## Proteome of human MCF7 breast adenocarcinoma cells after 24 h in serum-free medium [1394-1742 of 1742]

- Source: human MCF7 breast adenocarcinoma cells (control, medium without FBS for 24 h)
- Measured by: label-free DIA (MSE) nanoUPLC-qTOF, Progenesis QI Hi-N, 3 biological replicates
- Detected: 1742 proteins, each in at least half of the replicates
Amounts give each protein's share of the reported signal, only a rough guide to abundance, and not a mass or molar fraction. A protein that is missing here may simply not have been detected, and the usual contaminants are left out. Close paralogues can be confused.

rank	gene name	protein id	amount (ppm)	found in
1394	PTGES2	Q9H7Z7	66	3/3
1395	SCAP	Q12770	66	3/3
1396	SNX6	Q9UNH7	66	3/3
1397	KIF5C	O60282	65	3/3
1398	PPP4C	P60510	65	3/3
1399	TFIP11	Q9UBB9	65	3/3
1400	ADGRL3	Q9HAR2	65	3/3
1401	BZW2	Q9Y6E2	65	3/3
1402	IDE	P14735	65	3/3
1403	ITGAE	P38570	65	3/3
1404	POLR2B	P30876	65	3/3
1405	KIF7	Q2M1P5	65	3/3
1406	EXOSC10	Q01780	64	3/3
1407	PATJ	Q8NI35	64	3/3
1408	HSPA2	P54652	64	3/3
1409	YKT6	O15498	64	3/3
1410	GNAT1/GNAT2	P11488	64	3/3
1411	CTNND1	O60716	64	3/3
1412	CRKL	P46109	64	3/3
1413	CCDC178	Q5BJE1	64	3/3
1414	RCN2	Q14257	64	3/3
1415	WDR12	Q9GZL7	64	3/3
1416	EIF3H	O15372	64	3/3
1417	OCIAD2	Q56VL3	63	3/3
1418	LLGL2	Q6P1M3	63	3/3
1419	NLRC5	Q86WI3	63	3/3
1420	FANCI	Q9NVI1	63	3/3
1421	RABGAP1	Q9Y3P9	63	3/3
1422	RPGRIP1L	Q68CZ1	63	3/3
1423	MAP2	P11137	63	3/3
1424	LIMCH1	Q9UPQ0	62	3/3
1425	NCOR2	H7C1J7	62	3/3
1426	APC	E7EMH9	62	3/3
1427	XRN1	Q8IZH2	62	3/3
1428	ITPR1	B7ZMI3	62	3/3
1429	GREB1	Q4ZG55	62	3/3
1430	HEXA	P06865	62	3/3
1431	PPM1G	O15355	62	3/3
1432	SNAP91	O60641	61	3/3
1433	CIP2A	Q8TCG1	61	3/3
1434	CNGA3	Q16281	60	3/3
1435	XRN2	Q9H0D6	60	3/3
1436	PITRM1	Q5JRX3	60	3/3
1437	HELLS/DLG3	Q9NRZ9	60	3/3
1438	GPS1	Q13098	60	3/3
1439	OFD1	O75665	60	3/3
1440	PTGR1	Q14914	59	3/3
1441	GNA13/GNA15	Q14344	59	3/3
1442	MOGS	Q13724	59	3/3
1443	TTC3	P53804	59	3/3
1444	SMARCC1	Q92922	59	3/3
1445	CDC5L	Q99459	59	3/3
1446	RBM23	Q86U06	59	3/3
1447	LACTB2	Q53H82	59	3/3
1448	SMARCC2	Q8TAQ2	59	3/3
1449	DNMT1	P26358	58	3/3
1450	OXSR1	O95747	58	3/3
1451	KPNA4	O00629	58	3/3
1452	ACOX1	Q15067	58	3/3
1453	MRI1	Q9BV20	58	3/3
1454	FAM135B	Q49AJ0	58	3/3
1455	SPAG5	Q96R06	58	3/3
1456	DNAH2	I3L520	58	3/3
1457	RACGAP1	Q9H0H5	57	3/3
1458	ACAT1	P24752	57	3/3
1459	UBAP2L	Q14157	57	3/3
1460	ZMYM1	Q5SVZ6	57	3/3
1461	PRPSAP1	Q14558	56	3/3
1462	NT5DC1	Q5TFE4	56	3/3
1463	DIS3	Q9Y2L1	56	3/3
1464	USP25	Q9UHP3	56	3/3
1465	AP3B1	O00203	56	3/3
1466	POLDIP2	Q9Y2S7	56	3/3
1467	IFITM1/IFITM3/IFITM2	P13164	56	3/3
1468	LCK	P06239	56	3/3
1469	KIF14	Q15058	55	3/3
1470	PPP1R12A	O14974	55	3/3
1471	GLG1	Q92896	55	3/3
1472	ADAR	P55265	55	3/3
1473	SMC3	Q9UQE7	55	3/3
1474	UEVLD	Q8IX04	55	3/3
1475	ERLIN2	O94905	55	3/3
1476	NCKAP1	Q9Y2A7	55	3/3
1477	CFTR	P13569	55	3/3
1478	CABIN1	Q9Y6J0	55	3/3
1479	TRMT2A	Q8IZ69	55	3/3
1480	PGP	A6NDG6	54	3/3
1481	ARHGAP6	O43182	54	3/3
1482	AFAP1	Q8N556	54	3/3
1483	RAB2B	Q8WUD1	54	3/3
1484	UBASH3B	Q8TF42	54	3/3
1485	USP28	Q96RU2	53	3/3
1486	CUX1	Q13948	53	3/3
1487	ZNF846	Q147U1	53	3/3
1488	CARHSP1	Q9Y2V2	53	3/3
1489	SRP54	P61011	53	3/3
1490	CDK16	Q00536	53	3/3
1491	SIPA1L3	O60292	52	3/3
1492	CARD14	Q9BXL6	52	3/3
1493	SPTLC1	O15269	52	3/3
1494	VWA3B	Q502W6	52	3/3
1495	AP2A2	O94973	52	3/3
1496	MPDU1	O75352	52	3/3
1497	DCTN1	Q14203	52	3/3
1498	PTPRC	P08575	51	3/3
1499	KDM2B	Q8NHM5	51	3/3
1500	USP19	O94966	51	3/3
1501	NMT2	O60551	51	3/3
1502	CDH1	P12830	51	3/3
1503	SAMHD1	Q9Y3Z3	51	3/3
1504	PABPC1L	Q4VXU2	51	3/3
1505	PTPRS	Q13332	51	3/3
1506	COG6	Q9Y2V7	51	3/3
1507	SLC2A1	P11166	50	3/3
1508	TATDN1	Q6P1N9	50	3/3
1509	MYH10	P35580	50	3/3
1510	ZKSCAN5	Q9Y2L8	50	3/3
1511	ATP10D	Q9P241	50	3/3
1512	FERMT3	Q86UX7	50	3/3
1513	ARFGEF1	Q9Y6D6	50	3/3
1514	BAIAP2	Q9UQB8	48	3/3
1515	ARHGEF18	Q6ZSZ5	48	3/3
1516	DICER1	Q9UPY3	48	3/3
1517	JAK1	P23458	48	3/3
1518	DCXR	Q7Z4W1	48	3/3
1519	CTSA	P10619	48	3/3
1520	HIP1R	O75146	48	3/3
1521	IMPDH1	P20839	47	3/3
1522	EVPL	Q92817	47	3/3
1523	SMARCD2	Q92925	47	3/3
1524	FAM83H	Q6ZRV2	47	3/3
1525	PYGL	P06737	47	3/3
1526	STXBP3	O00186	47	3/3
1527	ZNF334	Q9HCZ1	47	3/3
1528	GEMIN5	Q8TEQ6	47	3/3
1529	FAM136A	Q96C01	47	3/3
1530	UNC13B	O14795	47	3/3
1531	NCAPD2	Q15021	47	3/3
1532	MTMR3	Q13615	46	3/3
1533	PDPR	Q8NCN5	46	3/3
1534	STOX2	Q9P2F5	46	3/3
1535	CTNNA3	Q9UI47	45	3/3
1536	THBS2	P35442	45	3/3
1537	CLPTM1	O96005	45	3/3
1538	ANXA6	P08133	45	3/3
1539	MAP3K21	Q5TCX8	45	3/3
1540	SYNJ2	O15056	45	3/3
1541	CCDC110	Q8TBZ0	44	3/3
1542	RAB15	P59190	44	3/3
1543	POTEF	A5A3E0	44	3/3
1544	MACROD1	Q9BQ69	44	3/3
1545	TRNT1	Q96Q11	44	3/3
1546	PDXDC1/PDXDC2P	Q6P996	44	3/3
1547	CHGB	P05060	43	3/3
1548	DZIP3	Q86Y13	43	3/3
1549	HMOX1	P09601	43	3/3
1550	INPP5B	P32019	43	3/3
1551	SYNE2	G3V4T3	43	3/3
1552	RHOG	P84095	43	3/3
1553	CLIP1	P30622	42	3/3
1554	NRK	Q7Z2Y5	42	3/3
1555	SPAG9	O60271	42	3/3
1556	COTL1	Q14019	42	3/3
1557	KDM5C	P41229	42	3/3
1558	GALE	Q14376	42	3/3
1559	MYH13	Q9UKX3	41	3/3
1560	BCAS1	O75363	41	3/3
1561	NPLOC4	Q8TAT6	41	3/3
1562	POLR3A	O14802	41	3/3
1563	OGDHL	Q9ULD0	41	3/3
1564	PRPF40A	O75400	41	3/3
1565	AGBL2	Q5U5Z8	41	3/3
1566	KIZ	Q2M2Z5	41	3/3
1567	FMN1	Q68DA7	41	3/3
1568	CEACAM6	P40199	41	3/3
1569	ANKRD31	Q8N7Z5	40	3/3
1570	PDS5A	Q29RF7	40	3/3
1571	TSEN54	Q7Z6J9	40	3/3
1572	UPF1	Q92900	40	3/3
1573	PRPSAP2	O60256	40	3/3
1574	F11R	Q9Y624	40	3/3
1575	TRIM10	Q9UDY6	40	3/3
1576	ASB2	Q96Q27	40	3/3
1577	CHD1L	Q86WJ1	40	3/3
1578	INTS8	Q75QN2	40	3/3
1579	CEP152	O94986	40	3/3
1580	NOMO1/NOMO3/NOMO2	Q15155	40	3/3
1581	MYLK	Q15746	39	3/3
1582	PLB1	Q6P1J6	39	3/3
1583	TIGAR	Q9NQ88	39	3/3
1584	TES	Q9UGI8	39	3/3
1585	KDM3B	Q7LBC6	39	3/3
1586	RAB3C	Q96E17	39	3/3
1587	BAG6	P46379	39	3/3
1588	RAB8B	Q92930	39	3/3
1589	GRHPR	Q9UBQ7	39	3/3
1590	PI4KA	P42356	39	3/3
1591	ERLIN1	O75477	38	3/3
1592	ANKRD36C	Q5JPF3	38	3/3
1593	OSTF1	Q92882	38	3/3
1594	TIAM1	Q13009	38	3/3
1595	KASH5	Q8N6L0	38	3/3
1596	ZBTB11	O95625	38	3/3
1597	ANXA11	P50995	38	3/3
1598	ALDH2	P05091	38	3/3
1599	GSS	P48637	37	3/3
1600	BACH1	O14867	36	3/3
1601	HSPA6/HSPA7	P17066	36	3/3
1602	ERP44	Q9BS26	36	3/3
1603	CLINT1	Q14677	36	3/3
1604	ERCC6L2	Q5T890	36	3/3
1605	PXYLP1	Q8TE99	36	3/3
1606	ZNF45	Q02386	36	3/3
1607	PLS1	Q14651	35	3/3
1608	VDAC2	P45880	35	3/3
1609	SPTB	P11277	35	3/3
1610	SLC27A4	Q6P1M0	35	3/3
1611	CCDC171	Q6TFL3	35	3/3
1612	PPP4R4	Q6NUP7	35	3/3
1613	PPP2R5D	Q14738	35	3/3
1614	EPB41L1	Q9H4G0	35	3/3
1615	TTLL12	Q14166	35	3/3
1616	ERC1	Q8IUD2	35	3/3
1617	HSP90AB2P	Q58FF8	35	3/3
1618	RBM6	P78332	35	3/3
1619	H3-3A	P84243	34	3/3
1620	VPS4B	O75351	34	3/3
1621	PMPCA	Q10713	34	3/3
1622	GABARAPL2	P60520	34	3/3
1623	SRCIN1	Q9C0H9	34	3/3
1624	LRPAP1	P30533	34	3/3
1625	ACSL3	O95573	34	3/3
1626	ELP1	O95163	33	3/3
1627	C3	P01024	33	3/3
1628	PREP	P48147	33	3/3
1629	ASTN1	O14525	32	3/3
1630	NXF1	Q9UBU9	32	3/3
1631	GFRA1	P56159	32	3/3
1632	BLM	P54132	31	3/3
1633	BLTP3B	A0JNW5	31	3/3
1634	RABEP2	Q9H5N1	31	3/3
1635	NUCKS1	Q9H1E3	31	3/3
1636	PRDM1	O75626	31	3/3
1637	CTSW	P56202	31	3/3
1638	RGPD2/RGPD1	P0DJD1	31	3/3
1639	KAT8	Q9H7Z6	31	3/3
1640	MMP10	P09238	30	3/3
1641	ZGRF1	Q86YA3	30	3/3
1642	ACAP1	Q15027	30	3/3
1643	CCDC57	Q2TAC2	30	3/3
1644	FILIP1	Q7Z7B0	30	3/3
1645	VPS35	Q96QK1	30	3/3
1646	NBN	O60934	30	3/3
1647	NAT10	Q9H0A0	30	3/3
1648	ARF5	P84085	29	3/3
1649	SMG6	Q86US8	29	3/3
1650	CCDC39	Q9UFE4	29	3/3
1651	KBTBD3	Q8NAB2	29	3/3
1652	ZNF525	Q8N782	29	3/3
1653	ZNF521	Q96K83	29	3/3
1654	MYH4	Q9Y623	28	3/3
1655	PTPN2	P17706	28	3/3
1656	SQLE	Q14534	28	3/3
1657	AK9	Q5TCS8	28	3/3
1658	RIPOR2	Q9Y4F9	28	3/3
1659	TTBK2	Q8IWY7	27	3/3
1660	PMFBP1	Q8TBY8	27	3/3
1661	ASPG	Q86U10	27	3/3
1662	SKP1	P63208	27	3/3
1663	MED13	Q9UHV7	26	3/3
1664	CRACD	Q6ZU35	26	3/3
1665	ALCAM	Q13740	26	3/3
1666	NOSIP	Q9Y314	26	3/3
1667	ACAD10	Q6JQN1	26	3/3
1668	PLK1	P53350	26	3/3
1669	ACIN1	Q9UKV3	25	3/3
1670	SLAIN1	Q5T6P1	25	3/3
1671	CEP128	Q6ZU80	25	3/3
1672	CHD2	O14647	25	3/3
1673	IPO9	Q96P70	24	3/3
1674	VPS26A	O75436	24	3/3
1675	DHTKD1	Q96HY7	23	3/3
1676	RRM2	P31350	23	3/3
1677	G3BP2	Q9UN86	23	3/3
1678	CHD3	Q12873	23	3/3
1679	STRBP	Q96SI9	23	3/3
1680	PTPRD	P23468	23	3/3
1681	LOXHD1	Q8IVV2	23	3/3
1682	KRIT1	O00522	22	3/3
1683	MYH1	P12882	22	3/3
1684	AP1M1	Q9BXS5	22	3/3
1685	IBTK	Q9P2D0	22	3/3
1686	ZYX	Q15942	22	3/3
1687	CDK17	Q00537	22	3/3
1688	CGAS	Q8N884	21	3/3
1689	RGS22	Q8NE09	21	3/3
1690	AARS2	Q5JTZ9	21	3/3
1691	PPP1R3A	Q16821	21	3/3
1692	CFAP74	Q9C0B2	20	3/3
1693	MED13L	Q71F56	20	3/3
1694	ANXA7	P20073	20	3/3
1695	CTNNB1	P35222	20	3/3
1696	PCARE	A6NGG8	19	3/3
1697	EPN3	Q9H201	19	3/3
1698	EIF2B3	Q9NR50	19	3/3
1699	NFKB1	P19838	18	3/3
1700	ANKS1B	Q7Z6G8	18	3/3
1701	FIG4	Q92562	17	3/3
1702	MCM3AP	O60318	17	3/3
1703	KLC3	Q6P597	16	3/3
1704	BTK	Q06187	16	3/3
1705	ATRNL1	Q5VV63	16	3/3
1706	NEU1	Q99519	15	3/3
1707	COL6A6	A6NMZ7	15	3/3
1708	DZIP1	Q86YF9	15	3/3
1709	SEMA5A	Q13591	15	3/3
1710	SDHB	P21912	15	3/3
1711	LONRF1	Q17RB8	15	3/3
1712	THOC5	Q13769	14	2/3
1713	AP2M1	Q96CW1	14	3/3
1714	GLI3	P10071	14	3/3
1715	DDX4	Q9NQI0	14	3/3
1716	HACD3	Q9P035	14	3/3
1717	CDHR3	Q6ZTQ4	13	3/3
1718	USP40	Q9NVE5	13	3/3
1719	PEAK1	Q9H792	12	3/3
1720	KIF3C	O14782	12	3/3
1721	DOCK4	Q8N1I0	11	3/3
1722	CCHCR1	Q8TD31	11	3/3
1723	PER1	O15534	11	3/3
1724	DOCK5	Q9H7D0	11	3/3
1725	WDR20	Q8TBZ3	11	3/3
1726	CDC42BPA	Q5VT25	11	3/3
1727	FRMD4A	Q9P2Q2	8.4	3/3
1728	CCDC88C	Q9P219	7.9	3/3
1729	NF1	J3KSB5	6.4	3/3
1730	CDC123	O75794	6.1	3/3
1731	VAMP2	P63027	5.6	3/3
1732	SERPINB9	P50453	5	3/3
1733	FREM3	P0C091	4.7	3/3
1734	NES	P48681	2.2	3/3
1735	ALDH1L2	Q3SY69	2.2	3/3
1736	POTEE/POTEB	Q6S8J3	1.2	3/3
1737	ATP4A	P20648	1.1	3/3
1738	RTTN	A0A7I2V670	0.88	3/3
1739	NSFL1C	Q9UNZ2	0.87	3/3
1740	IRAG2	Q12912	0.78	3/3
1741	CDY2A	Q9Y6F7	0.35	2/3
1742	CCDC88B	A6NC98	0.22	2/3